**SMIM12, Small integral membrane protein 12, Homo sapiens**

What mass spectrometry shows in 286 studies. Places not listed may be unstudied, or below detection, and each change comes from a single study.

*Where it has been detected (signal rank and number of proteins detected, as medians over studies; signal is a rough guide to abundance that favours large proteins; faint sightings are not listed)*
- soleus muscle  no. 1100 of 5800 (1 study)
- OV231 cells  no. 1600 of 7200 (1 study)
- blastocyst  no. 1800 of 5800 (1 study)
- occipital artery  no. 1600 of 4200 (1 study)
- double-positive cells  no. 2000 of 5800 (1 study)
- proximal tubular epithelial cells  no. 2100 of 6400 (1 study)
- SCC-25 cells  no. 1600 of 3300 (1 study)
- neurons  no. 2200 of 5800 (1 study)
- Hs 578T cells  no. 2200 of 5800 (1 study)
- NCI-H660 cells  no. 2800 of 9500 (1 study)
- MEG-01 cells  no. 2500 of 7300 (2 studies, 2100 to 2900)
- heart left ventricle  no. 2500 of 6800 (2 studies, 1900 to 3100)
- microglia  no. 2600 of 7200 (1 study)
- fibroblasts (Homo sapiens with Human betaherpesvirus 5)  no. 2500 of 6900 (1 study)
- OMM2.3 cells  no. 1800 of 3300 (1 study)
- CD4+ T cells  no. 2700 of 7700 (1 study)
- LNCaP cells  no. 2700 of 7700 (2 studies, 2100 to 3400)
- PEO1 cells  no. 2500 of 6300 (1 study)
- Calu-3 cells  no. 2700 of 7400 (1 study)
- HSC-6 cells  no. 1800 of 3200 (1 study)
- EBC-1 cells  no. 2800 of 7100 (1 study)
- hepatocytes  no. 2400 of 5100 (3 studies, 1800 to 3200)
- A431 cells  no. 2700 of 6200 (2 studies, 1600 to 3800)
- NCI-H2030 cells  no. 2700 of 6500 (2 studies, 2300 to 3100)
- BLM cells  no. 3000 of 7700 (1 study)
- N/TERT-1 keratinocytes  no. 2800 of 6900 (1 study)
- OV81.2 cells  no. 2900 of 7200 (1 study)
- left ventricle  no. 2700 of 6200 (3 studies, 2400 to 3600)
- Huh7 cells (Homo sapiens with Severe acute respiratory syndrome coronavirus 2)  no. 3100 of 7600 (1 study)
- MEL202 R625G-DEG cells  no. 3100 of 7900 (1 study)
- A2780 cells  no. 3100 of 7600 (2 studies, 2300 to 3900)
- 293T cells  no. 3100 of 7600 (1 study)
- HT-1080 cells  no. 2500 of 5000 (1 study)
- HEL92.1.7 cells  no. 2700 of 5800 (1 study)
- cultured adipocytes  no. 2800 of 6000 (1 study)
- U937 cells  no. 2600 of 5200 (2 studies, 1900 to 3300)
- MelJuSo cells  no. 3000 of 6700 (1 study)
- leukemic stem/progenitor cells  no. 3200 of 7800 (1 study)
- 293T cells (Homo sapiens with Severe acute respiratory syndrome coronavirus 2)  no. 3200 of 7600 (1 study)
- temporal artery  no. 2400 of 4200 (1 study)
- A549 cells (Homo sapiens with Influenza A virus)  no. 3500 of 8800 (2 studies, 3200 to 3800)
- T-REx-293 cells  no. 3500 of 8900 (1 study)
- hTERT RPE-1 cells  no. 3200 of 7100 (1 study)
- MDA-MB-468 cells  no. 3100 of 6700 (3 studies, 2800 to 4200)
- CuFi-5 cells  no. 2300 of 3700 (1 study)
- AGS cells  no. 3100 of 6500 (2 studies, 2600 to 3500)
- Panc 10.05 cells  no. 2800 of 5500 (1 study)
- THP-1 macrophages  no. 2900 of 5500 (2 studies, 2500 to 3200)
- SK-MEL-147 cells  no. 3400 of 8000 (1 study)
- NCI-H1975 cells  no. 3400 of 7900 (1 study)
- HT-29 cells  no. 3100 of 6400 (2 studies, 980 to 5200)
- endothelial colony forming cells  no. 3500 of 8300 (1 study)
- induced pluripotent stem cells  no. 3400 of 7900 (5 studies, 2400 to 5000)
- LNCaP AI cells  no. 3200 of 6700 (1 study)
- dermal fibroblasts  no. 3100 of 6300 (2 studies, 1700 to 4600)
- HEK293T cells  no. 3200 of 6400 (11 studies, middle half 2500 to 3500)
- LS180 cells  no. 4200 of 11000 (1 study)
- SKOV3-IP1 cells  no. 3200 of 6300 (1 study)
- left atrium  no. 3000 of 5300 (1 study)
- THP-1 cells  no. 3400 of 7100 (1 study)
- OVCAR-3 cells  no. 3800 of 8700 (2 studies, 1400 to 6200)
- SW480 cells  no. 3600 of 7900 (3 studies, 3000 to 4500)
- 1321N1 cells  no. 4300 of 11000 (1 study)
- OCI-AML3 cells  no. 2700 of 4300 (1 study)
- HUVEC  no. 3600 of 7500 (2 studies, 2500 to 4700)
- PANC-1 cells  no. 3500 of 7200 (4 studies, 3100 to 5900)
- Huh7 cells (Homo sapiens with MERS coronavirus)  no. 3500 of 6900 (1 study)
- Huh7 cells (Homo sapiens with SARS coronavirus)  no. 3400 of 6500 (1 study)
- OKF6/TERT1 cells  no. 2700 of 4100 (1 study)
- mobilized peripheral blood CD34+ cells  no. 3900 of 8300 (1 study)
- UM-UC-3 cells  no. 3000 of 5200 (1 study)
- right atrium  no. 3100 of 5200 (2 studies, 2900 to 3300)
- Jurkat cells  no. 3700 of 7500 (7 studies, 1300 to 4500)
- SET-2 cells  no. 3300 of 5900 (1 study)
- RKO cells  no. 3700 of 7400 (1 study)
- colorectal cancer organoids  no. 3400 of 6300 (2 studies, 2900 to 3900)
- liver  no. 3000 of 4800 (4 studies, 2100 to 5300)
- neural progenitor cells  no. 3500 of 6700 (2 studies, 2600 to 4500)
- myocardium  no. 3300 of 6000 (1 study)
- 22Rv1 cells  no. 3700 of 7000 (2 studies, 3200 to 4100)
- ovarian clear cell carcinoma cells  no. 3400 of 6100 (1 study)
- induced neurons  no. 3600 of 6900 (2 studies, 2300 to 5000)
- UT-7 cells  no. 3400 of 5900 (1 study)
- renal proximal tubular epithelial cells (Homo sapiens with BK polyomavirus)  no. 3500 of 6400 (1 study)
- SKM-1 cells  no. 3400 of 6000 (1 study)
- Huh7 cells  no. 3800 of 7600 (7 studies, 3000 to 4300)
- U2OS cells  no. 3800 of 7400 (7 studies, 3100 to 6000)
- LPS141 cells  no. 3600 of 6600 (1 study)
- A375 cells  no. 4000 of 8000 (5 studies, 3600 to 5400)
- HEK293 cells  no. 3800 of 7100 (21 studies, middle half 2600 to 4100)
- prostate cancer cells  no. 4100 of 8400 (2 studies, 3400 to 4800)
- embryoid bodies  no. 4200 of 8900 (1 study)
- SNU-C5 cells (Homo sapiens with Escherichia coli)  no. 4300 of 9100 (1 study)
- embryonic stem cells  no. 4300 of 9300 (2 studies, 2900 to 5800)
- renal proximal tubular epithelial cells  no. 3600 of 6400 (1 study)
- pancreatic stellate cells  no. 3000 of 4200 (1 study)
- gastric cancer cell lines  no. 3900 of 7500 (1 study)
- A673 cells  no. 3600 of 6300 (1 study)
- fibroblasts  no. 3900 of 7200 (2 studies, 3700 to 4000)
- OCI-AML2 cells  no. 3300 of 5200 (2 studies, 2500 to 4100)
- KYSE-270 cells  no. 4200 of 8300 (1 study)
- MRC-5 cells (Homo sapiens with Simian adenovirus Y25 with Severe acute respiratory syndrome coronavirus 2)  no. 3500 of 5900 (1 study)
- MM6 cells  no. 3600 of 5900 (1 study)
- GP2d cells  no. 3600 of 6200 (1 study)
- ARPE-19 cells  no. 4200 of 8300 (1 study)
- T-ALL cells  no. 4000 of 7500 (1 study)
- SNU-C5 cells  no. 4200 of 8000 (1 study)
- SK-MEL-28 cells  no. 4900 of 11000 (1 study)
- iPSC-derived cardiomyocytes  no. 3800 of 6500 (1 study)
- SUM159PT cells  no. 3500 of 5600 (3 studies, 2600 to 3700)
- HL-60 cells  no. 3500 of 5500 (2 studies, 3400 to 3500)
- A549 cells  no. 4200 of 7900 (11 studies, middle half 3800 to 4900)
- mesenchymal stem cells  no. 3800 of 6300 (1 study)
- MRC-5 cells  no. 3700 of 5900 (1 study)
- aortic endothelial cells  no. 4400 of 8600 (1 study)
- blood outgrowth endothelial cells  no. 4300 of 8300 (1 study)
- H460 cells  no. 3900 of 6500 (1 study)
- A549 cells (Homo sapiens with Simian adenovirus Y25 with Severe acute respiratory syndrome coronavirus 2)  no. 3800 of 6400 (1 study)
- HMy2.C1R cells  no. 4300 of 7700 (1 study)
- SaOS-2 cells  no. 4100 of 7000 (1 study)
- liver endothelial cells  no. 4500 of 8400 (1 study)
- HCT116 cells  no. 3900 of 6300 (14 studies, middle half 3500 to 4600)
- iPSC-derived myoblasts  no. 3700 of 5700 (1 study)
- SK-N-BE(2) cells  no. 4200 of 7600 (1 study)
- BT-549 cells  no. 4100 of 7000 (1 study)
- astrocytes (Homo sapiens with Human immunodeficiency virus 1 with Severe acute respiratory syndrome coronavirus 2)  no. 3600 of 5600 (1 study)
- GAMG cells  no. 4200 of 7400 (1 study)
- colon cancer cells  no. 3800 of 6100 (1 study)
- A549-ACE2 cells (Homo sapiens with Severe acute respiratory syndrome-related coronavirus)  no. 3700 of 5700 (1 study)
- pericytes (Homo sapiens with Severe acute respiratory syndrome coronavirus 2)  no. 4000 of 6500 (1 study)
- U-87 MG cells  no. 4400 of 7900 (2 studies, 4200 to 4600)
- Caco-2 cells  no. 4200 of 7400 (1 study)
- lung endothelial cells  no. 4500 of 8500 (1 study)
- cardiac endothelial cells  no. 4500 of 8400 (1 study)
- PC-3 cells  no. 4300 of 7600 (3 studies, 4100 to 4800)
- OVCAR-8 cells  no. 3800 of 6000 (1 study)
- interventricular septum  no. 3600 of 5400 (1 study)
- Hep3B2.1-7 cells  no. 4000 of 6600 (1 study)
- GSC456 glioblastoma stem cells  no. 4100 of 7000 (1 study)
- KG-1 cells  no. 3800 of 6000 (1 study)
- kidney endothelial cells  no. 4600 of 8500 (1 study)
- AML cells  no. 3900 of 6300 (2 studies, 3700 to 4100)
- PSN1 cells  no. 4700 of 8900 (1 study)
- HaCaT cells (Homo sapiens with Human alphaherpesvirus 1)  no. 4000 of 6600 (1 study)
- neural stem cells  no. 4600 of 8400 (2 studies, 3900 to 5200)
- K029A cells  no. 4000 of 6600 (1 study)
- brain endothelial cells  no. 4600 of 8500 (1 study)
- SU.86.86 cells  no. 4400 of 7900 (1 study)
- MDA-MB-231-LM2 cells  no. 3700 of 5600 (1 study)
- A549-ACE2 cells (Homo sapiens with Severe acute respiratory syndrome coronavirus 2)  no. 3800 of 5700 (1 study)
- T47D cells  no. 4200 of 6900 (1 study)
- kidney cortex  no. 3900 of 6200 (1 study)
- ME-1 cells  no. 3800 of 5800 (1 study)
- MDA-MB-231 cells  no. 4300 of 7300 (8 studies, middle half 3800 to 4800)
- Caco-2 cells (Homo sapiens with Severe acute respiratory syndrome coronavirus 2)  no. 4300 of 7400 (1 study)
- astrocytes (Homo sapiens with Severe acute respiratory syndrome coronavirus 2)  no. 3800 of 5600 (1 study)
- mammary xenograft tumor (Homo sapiens with Mus musculus)  no. 4500 of 8100 (1 study)
- SD-1 cells  no. 3800 of 5700 (1 study)
- HepG2 cells  no. 4600 of 8200 (6 studies, 3100 to 6200)
- SK-BR-3 cells  no. 3800 of 5600 (1 study)
- BT-474 cells  no. 3800 of 5600 (1 study)
- PL-21 cells  no. 3900 of 5700 (1 study)
- SW620 cells  no. 4300 of 7200 (2 studies, 4000 to 4600)
- pericytes (Homo sapiens with Human immunodeficiency virus 1 with Severe acute respiratory syndrome coronavirus 2)  no. 4100 of 6500 (1 study)
- MM1 cells  no. 3900 of 5900 (3 studies, 3500 to 4600)
- PLB-985 cells  no. 4000 of 5900 (1 study)
- iPSC-derived macrophages  no. 4900 of 9100 (1 study)
- K562 cells  no. 4200 of 6500 (8 studies, middle half 3600 to 4400)
- TT cells  no. 4700 of 8100 (1 study)
- SW1990 cells  no. 4300 of 7000 (1 study)
- MFM223 and MDA-MB-231 cells  no. 4300 of 6900 (1 study)
- KM12 cells  no. 4300 of 6700 (1 study)
- MCF7 cells  no. 4400 of 7200 (9 studies, middle half 4400 to 4900)
- OECM-1 cells  no. 4300 of 6700 (1 study)
- MCF10A cells  no. 4300 of 6900 (4 studies, 3600 to 6300)
- SH-SY5Y cells  no. 5100 of 9400 (4 studies, 4300 to 6400)
- A549-ACE2 cells  no. 4000 of 5700 (1 study)
- COR-L24 cells  no. 4900 of 8500 (1 study)
- NB4 cells  no. 4100 of 6000 (1 study)
- KG-1a cells  no. 4100 of 6000 (1 study)
- BT-20 cells  no. 4800 of 8100 (1 study)
- Flp-In T-REx 293 cells  no. 4900 of 8300 (1 study)
- SIG-M5 cells  no. 4100 of 5800 (1 study)
- SK-MEL-2 cells  no. 4300 of 6600 (1 study)
- HEK293 Flp-In cells  no. 4900 of 8400 (1 study)
- liver spheroids  no. 4100 of 5900 (1 study)
- prefrontal cortex  no. 5000 of 8500 (1 study)
- cultured breast cell line  no. 4500 of 6900 (1 study)
- WM239A cells  no. 4600 of 7200 (1 study)
- HPAC cells  no. 4200 of 6100 (1 study)
- HFFF-TERT fibroblasts (Homo sapiens with Human betaherpesvirus 5)  no. 4800 of 7800 (1 study)
- hESC-derived organoids  no. 4600 of 7200 (1 study)
- SNU-423 cells  no. 4400 of 6600 (1 study)
- breast tumor  no. 4500 of 6700 (1 study)
- DLD-1 cells  no. 5300 of 9300 (2 studies, 4700 to 6000)
- white matter  no. 4600 of 6900 (1 study)
- Calu-3 cells (Homo sapiens with Severe acute respiratory syndrome coronavirus 2)  no. 4800 of 7400 (3 studies, 4300 to 5300)
- ovarian tumor  no. 5300 of 8900 (1 study)
- MV4-11 cells  no. 5200 of 8400 (2 studies, 4400 to 5900)
- NALM-6 cells  no. 5100 of 8100 (1 study)
- pancreatic neuroendocrine neoplasm  no. 4700 of 7000 (1 study)
- RC-K8 cells  no. 5000 of 7800 (1 study)
- HAP1 cells  no. 4800 of 7100 (5 studies, 2500 to 6100)
- lung  no. 5700 of 9800 (2 studies, 5400 to 5900)
- Merkel cell carcinoma xenograft tumor (Homo sapiens with Mus musculus)  no. 6000 of 11000 (1 study)
- trophectoderm-like cells  no. 5400 of 8600 (1 study)
- MCF7 and T47D cells  no. 5100 of 7400 (1 study)
- LS1034 cells  no. 5200 of 7900 (1 study)
- glioblastoma cells  no. 5600 of 8700 (2 studies, 4900 to 6300)
- HaCaT cells  no. 5600 of 8400 (3 studies, 3700 to 5800)
- kidney tubular epithelial cells  no. 5900 of 9200 (1 study)
- SW1463 cells  no. 5800 of 8600 (1 study)
- foreskin fibroblasts  no. 5900 of 9000 (1 study)
- iPSC-derived dopaminergic neurons  no. 6100 of 8800 (1 study)

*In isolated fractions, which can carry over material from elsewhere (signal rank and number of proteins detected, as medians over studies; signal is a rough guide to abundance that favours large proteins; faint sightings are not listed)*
- P493-6 cells, membranes  no. 370 of 2700 (1 study)
- HEK293 cells, mitochondria  no. 1100 of 5200 (2 studies, 880 to 1300)
- HAP1 cells, mitochondria  no. 810 of 2700 (1 study)
- HEK293T cells, REEP5-positive ER membrane vesicles  no. 1000 of 3700 (1 study)

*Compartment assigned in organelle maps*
- mitochondrion (UniProt gives membrane)  U2OS cells, NCI-H1568 cells, NCI-H1975 cells, NCI-H2009 cells, NCI-H727 cells, Flp-In 293 cells, MRC-5 cells, liver, HEK293 cells, SGBS adipocytes, iNeurons
- mitochondrial membrane (UniProt gives membrane)  HCC827 cells, MCF7 cells, NCI-H322 cells, U251 cells

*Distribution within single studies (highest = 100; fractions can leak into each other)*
- HEL92.1.7 cells 100, SET-2 cells 68, SKM-1 cells 67, UT-7 cells 63, down to Kasumi-1 cells 20
- A3 cells 100, BE-13 cells 83, TALL-104 cells 79, Jurkat cells 77, down to TMD5 cells 45
- HuH-1 cells 100, Hep3B cells 92, HLF cells 87, PLC/PRF/5 cells 84, down to SNU-387 cells 31
- LPS141 cells 100, BLM cells 81, NCI-H2030 cells 79, NCI-H1975 cells 67, down to K562 cells 34
- Panc 10.05 cells 100, PANC-1 cells 45, SW1990 cells 39, HPAC cells 38, down to MIA PaCa-2 cells 12
- HuH-1 cells 100, Hep3B cells 92, HLF cells 86, PLC/PRF/5 cells 84, down to PH5CH-LTm cells 6
- fractions of HEK293T cells: REEP5-positive ER membrane vesicles 100, whole 28, microsomes 22

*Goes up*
- A922500 (DGAT1 inhibitor, 72 h) vs untreated, in human A375 melanoma cells: 1.5x (n=3)
- EBV infection (2 days) vs uninfected, in primary B cells isolated from human peripheral blood and cultured: 2x (n=3)
- EBV infection (4 days) vs uninfected, in primary B cells isolated from human peripheral blood and cultured: 2.1x (n=3)
- EBV infection (7 days) vs uninfected, in primary B cells isolated from human peripheral blood and cultured: 2x (n=3)
- EBV infection (14 days) vs uninfected, in primary B cells isolated from human peripheral blood and cultured: 1.7x (n=3)
- STM METTL3 inhibitor vs DMSO, in cultured human cells: 1.5x (n=4)
- rosiglitazone vs solvent control, in adipocytes differentiated in culture from stromal vascular fraction cells of human subcutaneous adipose tissue: 1.5x (n=7)
- indisulam (24 h) vs DMSO, in human HCT116 cells: 1.5x (n=6)
- YME1L siRNA vs control siRNA, in wild type, in mitochondria isolated from human HEK293 cells: 1.6x (n=3)
- chronic heat stress 39 °C for 1 day vs 37 °C, wild type, in human HEK293T cells: 1.7x (n=3)
- chronic heat stress 39 °C for 4 days vs 37 °C, wild type, in human HEK293T cells: 1.9x (n=3)
- Inflachromene (5 days) vs untreated, in proliferative early-passage human IMR90 lung fibroblasts: 1.7x (n=3)
- day 1 vs day 0 of neuronal differentiation, in H9 human embryonic stem cells differentiating into induced neurons by NGN2 induction: 1.6x (n=2)
- day 2 vs day 0 of neuronal differentiation, in H9 human embryonic stem cells differentiating into induced neurons by NGN2 induction: 1.5x (n=2)
- day 4 vs day 0 of neuronal differentiation, in H9 human embryonic stem cells differentiating into induced neurons by NGN2 induction: 1.4x (n=2)
- day 6 vs day 0 of neuronal differentiation, in H9 human embryonic stem cells differentiating into induced neurons by NGN2 induction: 1.5x (n=2)
- day 12 vs day 0 of neuronal differentiation, in H9 human embryonic stem cells differentiating into induced neurons by NGN2 induction: 1.4x (n=2)
- iPSC 201B7 vs parental dermal fibroblasts, in human induced pluripotent stem cells 201B7 vs human dermal fibroblasts HDF1388 in culture: 1.6x (n=3)
- day 9 of differentiation vs day 0 iPSCs, in human Ff-I01 iPSCs differentiated into hepatocyte-like cells in 2D culture: 1.4x (n=3)
- day 11 of differentiation vs day 0 iPSCs, in human Ff-I01 iPSCs differentiated into hepatocyte-like cells in 2D culture: 1.3x (n=3)
- day 13 of differentiation vs day 0 iPSCs, in human Ff-I01 iPSCs differentiated into hepatocyte-like cells in 2D culture: 2.5x (n=3)
- day 17 of differentiation vs day 0 iPSCs, in human Ff-I01 iPSCs differentiated into hepatocyte-like cells in 2D culture: 4.8x (n=2)
- day 21 of differentiation vs day 0 iPSCs, in human Ff-I01 iPSCs differentiated into hepatocyte-like cells in 2D culture: 3.6x (n=3)
- CDS2 knockout vs control sgRNA, in human K562 leukemia cells: 1.6x (n=4)
- long-term estrogen-deprived (LTED) vs parental, both serum-starved and unstimulated, in human MCF7 breast cancer cells: 2.9x (n=3)
- long-term estrogen-deprived (LTED) cells in their own estrogen-free medium vs parental cells in normal medium, in human MCF7 breast cancer cells: 2.1x (n=3)
- hydroxychloroquine vs water control, in human MIA PaCa-2 pancreatic cancer cells: quantified only in HCQ (n=3)
- compound T (48 h) vs DMSO, in human PC3 cells: 2.2x (n=3)
- rosiglitazone vs DMSO (8 days), in in vitro differentiated human SGBS adipocytes: 1.7x (n=3)
- retinoic acid in 10% FBS for 6 days vs undifferentiated, in human SH-SY5Y neuroblastoma cells: 4.9x (n=3)
- retinoic acid then retinoic acid plus TPA in 10% FBS for 6 days vs undifferentiated, in human SH-SY5Y neuroblastoma cells: 4.2x (n=3)
- retinoic acid in 3% FBS for 6 days vs undifferentiated, in human SH-SY5Y neuroblastoma cells: 3.3x (n=3)
- retinoic acid then retinoic acid plus TPA in 3% FBS for 6 days vs undifferentiated, in human SH-SY5Y neuroblastoma cells: 2.7x (n=3)
- differentiation for 10 days vs undifferentiated, wild type, in human SH-SY5Y neuroblastoma cells: 2.9x (n=3)
- TBXT-inhibiting DARPin D4 vs control DARPin E3_5, both with non-targeting sgRNA, in human UM-Chor1 chordoma cells expressing Cas9: 1.7x (n=3)
- TBXT-inhibiting DARPin D4 vs control DARPin E3_5, both with IGFBP3 knockout, in human UM-Chor1 chordoma cells expressing Cas9: 1.7x (n=3)

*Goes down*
- SARS-CoV-2 infection (24 h) vs mock, in human Calu-3 cells: 3.1x (n=3)
- interferon gamma (600 ng/ml, 48 h) vs DMSO vehicle control, in colorectal cancer patient-derived organoid cells expanded in culture: 1.8x (n=3)
- 14 days of differentiation (PBS) vs undifferentiated, in human neural stem cells differentiated in culture for 14 days vs human neural stem cells in culture: 1.7x (n=3)
- embryoid body differentiation vs undifferentiated stem cells, in embryoid bodies differentiated from human H9 embryonic stem cells vs human H9 embryonic stem cells: 1.3x (n=3)
- BI03058451 (1 µM, 24 h) vs DMSO, in human HEK293 cells: 6x (n=3)
- cycloheximide (100 µg/ml, 24 h) vs DMSO, in human HEK293 cells: 7.6x (n=3)
- CC-885 (1 µM, 24 h) vs DMSO, in human HEK293 cells: 5.3x (n=3)
- 25 µM mitragynine (24 h) vs DMSO vehicle, in human HT-29 colorectal adenocarcinoma cells: 1.5x (n=5)
- Zika virus infection vs mock, in empty-vector control cells, in human Huh7.5 hepatoma cells transduced with lentivirus: quantified only in control mock (n=4)
- day 8 vs day 0 of neuronal differentiation, in H9 human embryonic stem cells differentiating into induced neurons by NGN2 induction: 1.3x (n=2)
- day 10 vs day 0 of neuronal differentiation, in H9 human embryonic stem cells differentiating into induced neurons by NGN2 induction: 1.4x (n=2)
- day 7 of neuronal induction vs undifferentiated iPSCs, in human iPSC-derived cells carrying doxycycline-inducible NGN2, cultured feeder-free: 2.2x (n=3)
- day 14 of neuronal induction vs undifferentiated iPSCs, in human iPSC-derived cells carrying doxycycline-inducible NGN2, cultured feeder-free: 2.1x (n=3)
- day 17 of differentiation vs day 0, in human induced pluripotent stem cells differentiated into keratinocytes in culture: 1.6x (n=5)
- HSV-1 (MOI 1, 5 days) vs mock infection, in human iPSC-derived (KOLF2.1J) neurons differentiated for 21 days: 1.7x (n=3)
- RNF19B activation vs non-targeting control, both after CTL019 CAR-T cells, in human JeKo-1 mantle cell lymphoma cells with CRISPR activation: 1.6x (n=3)
- palbociclib (7 days) vs DMSO, in serum-containing medium, in human MDA-MB-231 breast cancer cells: 1.5x (n=2)
- palbociclib (7 days) vs DMSO, serum-free medium for the last 24 h, in human MDA-MB-231 breast cancer cells: 1.3x (n=3)
- radioresistant vs parental (radiosensitive), in human MDA-MB-231 triple-negative breast cancer cells: 1.6x (n=3)
- 100 nM crenolanib vs DMSO control, in human MOLM-14 acute myeloid leukemia cells: 1.3x (n=3)
- IFN-γ (48 h) vs no IFN-γ, both with negative control siRNA, in human NCI-H1944 lung adenocarcinoma cells: 1.4x (n=3)
- PC3 prostate cancer cells vs benign RWPE-1 cells, both in MEM, in human PC3 prostate cancer cells vs human RWPE-1 benign prostate epithelial cells: 1.9x (n=3)
- KSFM vs MEM culture medium in RWPE-1 cells, in human RWPE-1 benign prostate epithelial cells: 2.6x (n=3)
- CTCF degradation by IAA (48 h) vs untreated, in human SEM B-cell acute lymphoblastic leukemia cells carrying an auxin-inducible degron on CTCF: 1.3x (n=3)

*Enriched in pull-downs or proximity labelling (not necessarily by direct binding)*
- TOMM22-FLAG pull-down vs empty vector pull-down, in anti-FLAG pull-downs from mitochondria of human HEK293T cells: 2.1x (n=4)
- AFG3L2-His pull-down vs cells without His-tagged bait, in anti-His pull-downs from human HEK293T Flp-In T-REx cells after DSP cross-linking and digitonin lysis: 13x (n=4)
- AFG3L2 E408Q-His pull-down vs cells without His-tagged bait, in anti-His pull-downs from human HEK293T Flp-In T-REx cells after DSP cross-linking and digitonin lysis: 12x (n=4)

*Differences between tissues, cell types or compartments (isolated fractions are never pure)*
- membrane/organelle fraction vs cytosol, resting cells, in Homo sapiens CD4+ T cells: 7x higher (n=3)
- MoVes vs small EVs, in extracellular vesicles from human MDA-MB-231 breast cancer cells: 30x higher (n=3)
- nucleus vs cytosol, in human neural stem cells: 1.7x lower (n=4)
- hSYN1::dTomato+ neurons vs SOX2::EGFP+ progenitors at day 60, in Homo sapiens: 1.4x higher (n=3)
- hSYN1::dTomato+ neurons vs SOX2::EGFP+ progenitors at day 90, in Homo sapiens: 1.4x higher (n=3)